== UQCRQ – Cytochrome b-c1 complex subunit 8 in Sus scrofa [F1RI18] ==

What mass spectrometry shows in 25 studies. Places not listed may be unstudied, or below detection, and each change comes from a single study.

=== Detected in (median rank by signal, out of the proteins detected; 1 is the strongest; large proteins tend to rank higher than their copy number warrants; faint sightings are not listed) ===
- left atrium [no. 190 of 5200 (1 study)]
- right atrium [no. 200 of 5200 (1 study)]
- heart [no. 170 of 2400 (1 study)]
- right ventricle [no. 270 of 5000 (1 study)]
- left ventricle [no. 290 of 5000 (1 study)]
- heart left ventricle [no. 390 of 2400 (2 studies)]
- skeletal muscle [no. 530 of 3000 (1 study)]
- pancreas [no. 930 of 6000 (1 study)]
- sperm [no. 500 of 1700 (1 study)]
- caudate nucleus [no. 880 of 5100 (1 study)]
- cecum [no. 750 of 3500 (1 study)]
- longissimus dorsi muscle [no. 930 of 5100 (1 study)]
- proximal colon [no. 790 of 3500 (1 study)]
- duodenum [no. 910 of 3500 (1 study)]
- kidney [no. 920 of 3300 (1 study)]
- jejunum [no. 950 of 3500 (1 study)]
- sperm [no. 580 of 1300 (1 study)]
- cerebral cortex [no. 1100 of 4600 (1 study)]
- stomach pylorus [no. 960 of 3000 (1 study)]
- heart [no. 680 of 1400 (1 study)]
- distal colon [no. 1100 of 3200 (1 study)]
- liver [no. 1200 of 3700 (2 studies, 1100 to 1300)]
- vocal fold [no. 870 of 1600 (1 study)]
- pituitary gland [no. 1900 of 6400 (1 study)]
- granulosa cells [no. 1500 of 3700 (2 studies, 1400 to 1700)]
- fermented sausage (Sus scrofa with Lactococcus lactis) [no. 1100 of 1900 (1 study)]
- anterior pituitary cells [no. 2100 of 6400 (1 study)]
- stomach fundus [no. 1600 of 2400 (1 study)]
- peripheral blood mononuclear cells [no. 1700 of 2800 (1 study)]
- endometrium [no. 2400 of 5100 (1 study)]
- lung [no. 2900 of 6100 (1 study)]

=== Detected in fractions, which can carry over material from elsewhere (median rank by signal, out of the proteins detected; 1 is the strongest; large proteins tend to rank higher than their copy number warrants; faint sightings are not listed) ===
- gastric parietal cells, tubulovesicles [no. 340 of 2400 (1 study)]
- gastric parietal cells, stimulation-associated vesicles [no. 370 of 2400 (1 study)]